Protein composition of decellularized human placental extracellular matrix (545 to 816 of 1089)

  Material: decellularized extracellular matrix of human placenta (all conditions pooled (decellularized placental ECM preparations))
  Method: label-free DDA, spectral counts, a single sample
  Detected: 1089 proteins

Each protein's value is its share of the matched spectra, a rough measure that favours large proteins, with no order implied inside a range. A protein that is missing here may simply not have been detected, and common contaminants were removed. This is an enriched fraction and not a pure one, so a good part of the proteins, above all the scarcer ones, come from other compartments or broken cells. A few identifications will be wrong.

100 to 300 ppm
  ABHD11, sn-1-specific diacylglycerol lipase ABHD11 | annotated in: mitochondrion
  ABHD16A, Phosphatidylserine lipase ABHD16A | annotated in: membrane
  ABI3BP, Target of Nesh-SH3 | annotated in: secreted
  ACSL4, Long-chain-fatty-acid--CoA ligase 4 | annotated in: mitochondrion and peroxisome
  ACTR1A, Alpha-centractin | annotated in: cytoplasm and cytoskeleton
  ADAM12, Disintegrin and metalloproteinase domain-containing protein 12 | annotated in: cell membrane and secreted
  AHCYL1, S-adenosylhomocysteine hydrolase-like protein 1 | annotated in: endoplasmic reticulum and cytoplasm
  AIMP1, Aminoacyl tRNA synthase complex-interacting multifunctional protein 1 | annotated in: nucleus and cytoplasm
  ALDH16A1, Aldehyde dehydrogenase family 16 member A1
  ALDH18A1, Delta-1-pyrroline-5-carboxylate synthase | annotated in: mitochondrion
  AMBP, Protein AMBP | annotated in: secreted and endoplasmic reticulum
  AP3D1, AP-3 complex subunit delta-1 | annotated in: cytoplasm and Golgi
  APCS, Serum amyloid P-component | annotated in: secreted
  ARF6, ADP-ribosylation factor 6 | annotated in: cytoplasm and cytosol
  ARHGDIA, Rho GDP-dissociation inhibitor 1 | annotated in: cytoplasm
  ARPC1B, Actin-related protein 2/3 complex subunit 1B | annotated in: cytoplasm and cytoskeleton
  ARPC3, Actin-related protein 2/3 complex subunit 3 | annotated in: cytoplasm and cytoskeleton
  ATL3, Atlastin-3 | annotated in: endoplasmic reticulum
  ATP5F1C, ATP synthase F(1) complex subunit gamma, mitochondrial | annotated in: mitochondrion
  ATP6V0A1, V-type proton ATPase 116 kDa subunit a 1 | annotated in: cytoplasmic vesicle and clathrin-coated vesicle membrane
  BCAM, Basal cell adhesion molecule | annotated in: cell membrane
  BLVRA, Biliverdin reductase A | annotated in: cytoplasm and cytosol
  BLVRB, Flavin reductase (NADPH) | annotated in: cytoplasm
  BPGM, Bisphosphoglycerate mutase
  BSG, Basigin | annotated in: melanosome and cell membrane
  BZW1, eIF5-mimic protein 2
  C1QA, Complement C1q subcomponent subunit A | annotated in: secreted and cell surface
  C1QC, Complement C1q subcomponent subunit C | annotated in: secreted and cell surface
  C8B, Complement component C8 beta chain | annotated in: secreted and target cell membrane
  CAP1, Adenylyl cyclase-associated protein 1 | annotated in: cell membrane
  CAPZA1, F-actin-capping protein subunit alpha-1 | annotated in: cytoplasm and cytoskeleton
  CAVIN3, Caveolae-associated protein 3 | annotated in: cytoplasm and membrane
  CBR1, Carbonyl reductase [NADPH] 1 | annotated in: cytoplasm
  CCAR2, Cell cycle and apoptosis regulator protein 2 | annotated in: nucleus and cytoplasm
  CCT2, T-complex protein 1 subunit beta | annotated in: cytoplasm
  CCT5, T-complex protein 1 subunit epsilon | annotated in: cytoplasm and cytoskeleton
  CDC42BPB, Serine/threonine-protein kinase MRCK beta | annotated in: cytoplasm and cell membrane
  CDIPT, CDP-diacylglycerol--inositol 3-phosphatidyltransferase | annotated in: endoplasmic reticulum and cell membrane
  CGNL1, Cingulin-like protein 1 | annotated in: cell junction and tight junction
  CHCHD3, MICOS complex subunit MIC19 | annotated in: mitochondrion and cytoplasm
  CHMP4B, Charged multivesicular body protein 4b | annotated in: cytoplasm and cytosol
  CKMT1A, Creatine kinase U-type, mitochondrial | annotated in: mitochondrion
  CLIC4, Chloride intracellular channel protein 4 | annotated in: cytoplasm and cytoskeleton
  CLPB, Mitochondrial disaggregase | annotated in: mitochondrion
  CMAS, N-acylneuraminate cytidylyltransferase | annotated in: nucleus
  CNDP2, Cytosolic non-specific dipeptidase | annotated in: cytoplasm
  CNN2, Calponin-2
  COBLL1, Cordon-bleu protein-like 1
  COL12A1, Collagen alpha-1(XII) chain | annotated in: secreted and extracellular space
  COLEC12, Collectin-12 | annotated in: membrane
  COMT, Catechol O-methyltransferase | annotated in: cytoplasm and cell membrane
  COX5A, Cytochrome c oxidase subunit 5A, mitochondrial | annotated in: mitochondrion
  COX5B, Cytochrome c oxidase subunit 5B, mitochondrial | annotated in: mitochondrion
  CPB2, Carboxypeptidase B2 | annotated in: secreted
  CPNE1, Copine-1 | annotated in: nucleus and cytoplasm
  CPNE3, Copine-3 | annotated in: nucleus and cytoplasm
  CPT1A, Carnitine O-palmitoyltransferase 1, liver isoform | annotated in: mitochondrion
  CPVL, Probable serine carboxypeptidase CPVL
  CSNK2A1, Casein kinase II subunit alpha | annotated in: nucleus
  CTTN, Src substrate cortactin | annotated in: cytoplasm and cytoskeleton
  DAB2, Disabled homolog 2 | annotated in: cytoplasm and cytoplasmic vesicle
  DBT, Lipoamide acyltransferase component of branched-chain alpha-keto acid dehydrogenase complex, mitochondrial | annotated in: mitochondrion
  DSTN, Destrin
  EEF1D, Elongation factor 1-delta | annotated in: nucleus
  EFR3A, Protein EFR3 homolog A | annotated in: cell membrane and cytoplasm
  EFTUD2, 116 kDa U5 small nuclear ribonucleoprotein component | annotated in: nucleus
  EIF2S3, Eukaryotic translation initiation factor 2 subunit 3 | annotated in: cytoplasm and cytosol
  EIF3CL, Eukaryotic translation initiation factor 3 subunit C-like protein | annotated in: cytoplasm
  EIF3E, Eukaryotic translation initiation factor 3 subunit E | annotated in: cytoplasm and nucleus
  EIF3I, Eukaryotic translation initiation factor 3 subunit I | annotated in: cytoplasm
  EIF4G2, Eukaryotic translation initiation factor 4 gamma 2
  ELANE, Neutrophil elastase | annotated in: cytoplasmic vesicle and phagosome
  ELAVL1, ELAV-like protein 1 | annotated in: cytoplasm and nucleus
  EML4, Echinoderm microtubule-associated protein-like 4 | annotated in: cytoplasm and cytoskeleton
  ENO1, Alpha-enolase | annotated in: cytoplasm and cell membrane
  ENPP1, Ectonucleotide pyrophosphatase/phosphodiesterase family member 1 | annotated in: cell membrane and basolateral cell membrane
  EPB42, Protein 4.2 | annotated in: cell membrane and cytoplasm
  EPS8L1, Epidermal growth factor receptor kinase substrate 8-like protein 1 | annotated in: cytoplasm
  ERAP1, Endoplasmic reticulum aminopeptidase 1 | annotated in: endoplasmic reticulum
  ERH, Enhancer of rudimentary homolog | annotated in: nucleus
  ERLIN1, Erlin-1 | annotated in: endoplasmic reticulum
  ESYT1, Extended synaptotagmin-1 | annotated in: endoplasmic reticulum and cell membrane
  ESYT2, Extended synaptotagmin-2 | annotated in: cell membrane and endoplasmic reticulum
  EXOC2, Exocyst complex component 2 | annotated in: midbody and midbody ring
  EXOC3, Exocyst complex component 3 | annotated in: cytoplasm and perinuclear region
  EXOC4, Exocyst complex component 4 | annotated in: midbody and midbody ring
  F13B, Coagulation factor XIII B chain | annotated in: secreted
  F9, Coagulation factor IX | annotated in: secreted
  FAM120A, Constitutive coactivator of PPAR-gamma-like protein 1 | annotated in: cytoplasm and cell membrane
  FBL, rRNA 2'-O-methyltransferase fibrillarin | annotated in: nucleus and nucleolus
  FH, Fumarate hydratase, mitochondrial | annotated in: mitochondrion and cytoplasm
  FHL2, Four and a half LIM domains protein 2 | annotated in: cytoplasm and nucleus
  FLII, Protein flightless-1 homolog | annotated in: nucleus and cytoplasm
  FNDC3A, Fibronectin type-III domain-containing protein 3A | annotated in: Golgi
  FOLR2, Folate receptor beta | annotated in: cell membrane and secreted
  FUS, RNA-binding protein FUS | annotated in: nucleus
  G3BP2, Ras GTPase-activating protein-binding protein 2 | annotated in: cytoplasm and stress granule
  G6PD, Glucose-6-phosphate 1-dehydrogenase | annotated in: cytoplasm and cytosol
  GART, Trifunctional purine biosynthetic protein adenosine-3
  GC, Vitamin D-binding protein | annotated in: secreted
  GIMAP1, GTPase IMAP family member 1 | annotated in: endoplasmic reticulum and Golgi
  GNA13, Guanine nucleotide-binding protein subunit alpha-13 | annotated in: cell membrane and melanosome
  GOLGA2, Golgin subfamily A member 2 | annotated in: Golgi and endoplasmic reticulum
  GOLGA4, Golgin subfamily A member 4 | annotated in: cytoplasm and Golgi
  GSTK1, Glutathione S-transferase kappa 1 | annotated in: peroxisome
  H2AC1, Histone H2A type 1-A | annotated in: nucleus and chromosome
  H2AX, Histone H2AX | annotated in: nucleus and chromosome
  HACD3, Very-long-chain (3R)-3-hydroxyacyl-CoA dehydratase 3 | annotated in: endoplasmic reticulum
  HADHA, Trifunctional enzyme subunit alpha, mitochondrial | annotated in: mitochondrion
  HDAC1, Histone deacetylase 1 | annotated in: nucleus
  HM13, Signal peptide peptidase | annotated in: endoplasmic reticulum and membrane
  HMGB1, High mobility group protein B1 | annotated in: nucleus and chromosome
  HMGB3, High mobility group protein B3 | annotated in: nucleus and chromosome
  HNRNPA0, Heterogeneous nuclear ribonucleoprotein A0 | annotated in: nucleus
  HNRNPH2, Heterogeneous nuclear ribonucleoprotein H2 | annotated in: nucleus and nucleoplasm
  HNRNPH3, Heterogeneous nuclear ribonucleoprotein H3 | annotated in: nucleus
  HNRNPL, Heterogeneous nuclear ribonucleoprotein L | annotated in: nucleus and nucleoplasm
  HNRNPUL1, Heterogeneous nuclear ribonucleoprotein U-like protein 1 | annotated in: nucleus
  HNRNPUL2, Heterogeneous nuclear ribonucleoprotein U-like protein 2 | annotated in: nucleus
  HPGD, 15-hydroxyprostaglandin dehydrogenase [NAD(+)] | annotated in: cytoplasm
  HSD17B10, 3-hydroxyacyl-CoA dehydrogenase type-2 | annotated in: mitochondrion
  HSP90AA1, Heat shock protein HSP 90-alpha | annotated in: nucleus and cytoplasm
  IDH3B, Isocitrate dehydrogenase [NAD] subunit beta, mitochondrial | annotated in: mitochondrion
  IGFBP1, Insulin-like growth factor-binding protein 1 | annotated in: secreted
  IGFBP3, Insulin-like growth factor-binding protein 3 | annotated in: secreted and nucleus
  IGHG2, Immunoglobulin heavy constant gamma 2 | annotated in: secreted and cell membrane
  IGKC, Immunoglobulin kappa constant | annotated in: secreted and cell membrane
  ILF2, Interleukin enhancer-binding factor 2 | annotated in: nucleus and nucleolus
  ITGA2B, Integrin alpha-IIb | annotated in: membrane
  ITGA5, Integrin alpha-5 | annotated in: cell membrane and cell junction
  ITGB3, Integrin beta-3 | annotated in: cell membrane and cell projection
  ITPR2, Inositol 1,4,5-trisphosphate-gated calcium channel ITPR2 | annotated in: endoplasmic reticulum and cytoplasmic vesicle
  KANK2, KN motif and ankyrin repeat domain-containing protein 2 | annotated in: cytoplasm and mitochondrion
  KLC1, Kinesin light chain 1 | annotated in: cell projection and growth cone
  LAMB3, Laminin subunit beta-3 | annotated in: secreted and extracellular space
  LBR, Delta(14)-sterol reductase LBR | annotated in: nucleus and endoplasmic reticulum
  LDHB, L-lactate dehydrogenase B chain | annotated in: cytoplasm and mitochondrion
  LGALS1, Galectin-1 | annotated in: secreted and extracellular space
  LGALS3BP, Galectin-3-binding protein | annotated in: secreted and extracellular space
  LIMA1, LIM domain and actin-binding protein 1 | annotated in: cytoplasm and cell junction
  LIN28B, Protein lin-28 homolog B | annotated in: nucleus and nucleolus
  LONP1, Lon protease homolog, mitochondrial | annotated in: mitochondrion
  LTBP4, Latent-transforming growth factor beta-binding protein 4 | annotated in: secreted and extracellular space
  MACF1, Microtubule-actin cross-linking factor 1, isoforms 1/2/3/4/5 | annotated in: cytoplasm and cytoskeleton
  MAGT1, Dolichyl-diphosphooligosaccharide--protein glycosyltransferase subunit MAGT1 | annotated in: cell membrane and endoplasmic reticulum
  MAN1A2, Mannosyl-oligosaccharide 1,2-alpha-mannosidase IB | annotated in: Golgi
  MAP1S, Microtubule-associated protein 1S | annotated in: nucleus and cytoplasm
  MAPRE1, Microtubule-associated protein RP/EB family member 1 | annotated in: cytoplasm and cytoskeleton
  MATR3, Matrin-3 | annotated in: nucleus
  MFN2, Mitofusin-2 | annotated in: mitochondrion
  MOGS, Mannosyl-oligosaccharide glucosidase | annotated in: endoplasmic reticulum
  MPP1, 55 kDa erythrocyte membrane protein | annotated in: cell membrane and cell projection
  MTCH2, Mitochondrial carrier homolog 2 | annotated in: mitochondrion
  MTOR, Serine/threonine-protein kinase mTOR | annotated in: lysosome and endoplasmic reticulum
  MYO1D, Unconventional myosin-Id | annotated in: cytoplasm and perikaryon
  NCKAP1, Nck-associated protein 1 | annotated in: cell membrane and cell projection
  NDUFA13, NADH dehydrogenase [ubiquinone] 1 alpha subcomplex subunit 13 | annotated in: mitochondrion and nucleus
  NDUFA4, Cytochrome c oxidase subunit NDUFA4 | annotated in: mitochondrion
  NDUFA9, NADH dehydrogenase [ubiquinone] 1 alpha subcomplex subunit 9, mitochondrial | annotated in: mitochondrion
  NDUFB9, NADH dehydrogenase [ubiquinone] 1 beta subcomplex subunit 9 | annotated in: mitochondrion
  NEK7, Serine/threonine-protein kinase Nek7 | annotated in: nucleus and cytoplasm
  NES, Nestin
  NFKB1, Nuclear factor NF-kappa-B p105 subunit | annotated in: cytoplasm and nucleus
  NNT, NAD(P) transhydrogenase, mitochondrial | annotated in: mitochondrion
  NOP58, Nucleolar protein 58 | annotated in: nucleus and nucleolus
  NOS3, Nitric oxide synthase 3 | annotated in: cell membrane and membrane
  NPM1, Nucleophosmin | annotated in: nucleus and nucleolus
  NSF, Vesicle-fusing ATPase | annotated in: cytoplasm
  NUP93, Nuclear pore complex protein Nup93 | annotated in: nucleus and nuclear pore complex
  OLA1, Obg-like ATPase 1 | annotated in: cytoplasm and nucleus
  OTUB1, Ubiquitin thioesterase OTUB1 | annotated in: cytoplasm
  PAPPA2, Pappalysin-2 | annotated in: secreted
  PAPSS2, Bifunctional 3'-phosphoadenosine 5'-phosphosulfate synthase 2
  PCBP2, Poly(rC)-binding protein 2 | annotated in: nucleus and cytoplasm
  PDIA6, Protein disulfide-isomerase A6 | annotated in: endoplasmic reticulum and cell membrane
  PDLIM2, PDZ and LIM domain protein 2 | annotated in: cytoplasm and nucleus
  PDS5B, Sister chromatid cohesion protein PDS5 homolog B | annotated in: nucleus
  PFDN1, Prefoldin subunit 1
  PGAM1, Phosphoglycerate mutase 1
  PLA2G2A, Phospholipase A2, membrane associated | annotated in: secreted and cell membrane
  PLGRKT, Plasminogen receptor (KT) | annotated in: cell membrane
  POLR2B, DNA-directed RNA polymerase II subunit RPB2 | annotated in: nucleus
  PPFIBP1, Liprin-beta-1 | annotated in: cytoplasm and cell cortex
  PPL, Periplakin | annotated in: cell junction and desmosome
  PPM1F, Protein phosphatase 1F
  PRDX6, Peroxiredoxin-6 | annotated in: cytoplasm and lysosome
  PRKACA, cAMP-dependent protein kinase catalytic subunit alpha | annotated in: cytoplasm and cell membrane
  PRKCA, Protein kinase C alpha type | annotated in: cytoplasm and cell membrane
  PSG1, Pregnancy-specific beta-1-glycoprotein 1 | annotated in: secreted
  PSG4, Pregnancy-specific beta-1-glycoprotein 4 | annotated in: secreted
  PSMA4, Proteasome subunit alpha type-4 | annotated in: cytoplasm and nucleus
  PSMA7, Proteasome subunit alpha type-7 | annotated in: cytoplasm and nucleus
  PSMC4, 26S proteasome regulatory subunit 6B | annotated in: cytoplasm and nucleus
  PSMD2, 26S proteasome non-ATPase regulatory subunit 2
  PSMD3, 26S proteasome non-ATPase regulatory subunit 3
  PSMD7, 26S proteasome non-ATPase regulatory subunit 7
  PURA, Transcriptional activator protein Pur-alpha | annotated in: nucleus
  PYGB, Glycogen phosphorylase, brain form
  RAB14, Ras-related protein Rab-14 | annotated in: recycling endosome and early endosome membrane
  RAB21, Ras-related protein Rab-21 | annotated in: endoplasmic reticulum and Golgi
  RAB35, Ras-related protein Rab-35 | annotated in: cell membrane and membrane
  RAB5B, Ras-related protein Rab-5B | annotated in: cell membrane and early endosome membrane
  RAI14, Ankycorbin | annotated in: cytoplasm and cytoskeleton
  RALB, Ras-related protein Ral-B | annotated in: cell membrane and midbody
  RDH13, Retinol dehydrogenase 13 | annotated in: mitochondrion
  RPL18A, Large ribosomal subunit protein eL20 | annotated in: cytoplasm
  RPL30, Large ribosomal subunit protein eL30 | annotated in: cytoplasm
  RPL31, Large ribosomal subunit protein eL31 | annotated in: cytoplasm
  RPL32, Large ribosomal subunit protein eL32 | annotated in: cytoplasm
  RPL36A, Large ribosomal subunit protein eL42 | annotated in: cytoplasm
  RPL5, Large ribosomal subunit protein uL18 | annotated in: cytoplasm and nucleus
  RPLP0, Large ribosomal subunit protein uL10 | annotated in: nucleus and cytoplasm
  RPS19, Small ribosomal subunit protein eS19 | annotated in: cytoplasm and nucleus
  RPS20, Small ribosomal subunit protein uS10 | annotated in: cytoplasm
  RPS21, Small ribosomal subunit protein eS21 | annotated in: cytoplasm and cytosol
  RPS23, Small ribosomal subunit protein uS12 | annotated in: cytoplasm and cytosol
  RPS25, Small ribosomal subunit protein eS25 | annotated in: cytoplasm
  RPS27, Small ribosomal subunit protein eS27 | annotated in: cytoplasm and nucleus
  RRAS, Ras-related protein R-Ras | annotated in: cell membrane
  RSU1, Ras suppressor protein 1
  S100A10, Protein S100-A10
  S100A6, Protein S100-A6 | annotated in: nucleus and cytoplasm
  S100A8, Protein S100-A8 | annotated in: secreted and cytoplasm
  S100A9, Protein S100-A9 | annotated in: secreted and cytoplasm
  SCYL1, N-terminal kinase-like protein | annotated in: cytoplasm and cytoskeleton
  SEC24D, Protein transport protein Sec24D | annotated in: cytoplasmic vesicle and copii-coated vesicle membrane
  SEMA3B, Semaphorin-3B | annotated in: secreted and endoplasmic reticulum
  SERPINE2, Glia-derived nexin | annotated in: secreted and extracellular space
  SF3B1, Splicing factor 3B subunit 1 | annotated in: nucleus
  SFXN1, Sideroflexin-1 | annotated in: mitochondrion
  SLC25A1, Tricarboxylate transport protein, mitochondrial | annotated in: mitochondrion
  SLC3A2, Amino acid transporter heavy chain SLC3A2 | annotated in: apical cell membrane and cell membrane
  SLC43A2, Large neutral amino acids transporter small subunit 4 | annotated in: cell membrane and basolateral cell membrane
  SLMAP, Sarcolemmal membrane-associated protein | annotated in: cell membrane and sarcolemma
  SMARCA5, SWI/SNF-related matrix-associated actin-dependent regulator of chromatin subfamily A member 5 | annotated in: nucleus and chromosome
  SMARCC2, SWI/SNF complex subunit SMARCC2 | annotated in: nucleus
  SNRNP200, U5 small nuclear ribonucleoprotein 200 kDa helicase | annotated in: nucleus
  SNRPA, U1 small nuclear ribonucleoprotein A | annotated in: nucleus
  SNX9, Sorting nexin-9 | annotated in: cytoplasmic vesicle membrane and cell membrane
  SPCS2, Signal peptidase complex subunit 2 | annotated in: endoplasmic reticulum
  SPCS3, Signal peptidase complex subunit 3 | annotated in: endoplasmic reticulum
  SSBP1, Single-stranded DNA-binding protein, mitochondrial | annotated in: mitochondrion
  STAT5B, Signal transducer and activator of transcription 5B | annotated in: cytoplasm and nucleus
  STXBP2, Syntaxin-binding protein 2
  STXBP3, Syntaxin-binding protein 3 | annotated in: cytoplasm and cytosol
  SUCLA2, Succinate--CoA ligase [ADP-forming] subunit beta, mitochondrial | annotated in: mitochondrion
  SURF4, Surfeit locus protein 4 | annotated in: endoplasmic reticulum and Golgi
  SYNM, Synemin | annotated in: cytoplasm and cytoskeleton
  TECR, Very-long-chain enoyl-CoA reductase | annotated in: endoplasmic reticulum
  TGFB1I1, Transforming growth factor beta-1-induced transcript 1 protein | annotated in: cell junction and focal adhesion
  TMEM109, Voltage-gated monoatomic cation channel TMEM109 | annotated in: nucleus and endoplasmic reticulum
  TNKS1BP1, 182 kDa tankyrase-1-binding protein | annotated in: nucleus and cytoplasm
  TOP1, DNA topoisomerase 1 | annotated in: nucleus and nucleolus
  TPM3, Tropomyosin alpha-3 chain | annotated in: cytoplasm and cytoskeleton
  TPSB2, Tryptase beta-2 | annotated in: secreted
  TRIM28, Transcription intermediary factor 1-beta | annotated in: nucleus
  TRIOBP, TRIO and F-actin-binding protein | annotated in: nucleus and cytoplasm
  TRIP6, Thyroid receptor-interacting protein 6 | annotated in: cytoplasm and cytoskeleton
  TRPV2, Transient receptor potential cation channel subfamily V member 2 | annotated in: cell membrane and cytoplasm
  TUBB1, Tubulin beta-1 chain | annotated in: cytoplasm and cytoskeleton
  TUBB2A, Tubulin beta-2A chain | annotated in: cytoplasm and cytoskeleton
  TUBB6, Tubulin beta-6 chain | annotated in: cytoplasm and cytoskeleton
  UACA, Uveal autoantigen with coiled-coil domains and ankyrin repeats | annotated in: nucleus and cytoplasm
  UBA2, SUMO-activating enzyme subunit 2 | annotated in: cytoplasm and nucleus
  UBE2D2, Ubiquitin-conjugating enzyme E2 D2
  UBR4, E3 ubiquitin-protein ligase UBR4 | annotated in: cytoplasm and cytoskeleton
  UGDH, UDP-glucose 6-dehydrogenase
  UGGT1, UDP-glucose:glycoprotein glucosyltransferase 1 | annotated in: endoplasmic reticulum
  VAPA, Vesicle-associated membrane protein-associated protein A | annotated in: endoplasmic reticulum and cell membrane
  VARS1, Valine--tRNA ligase
  XPO7, Exportin-7 | annotated in: cytoplasm and nucleus
  YWHAE, 14-3-3 protein epsilon | annotated in: nucleus and cytoplasm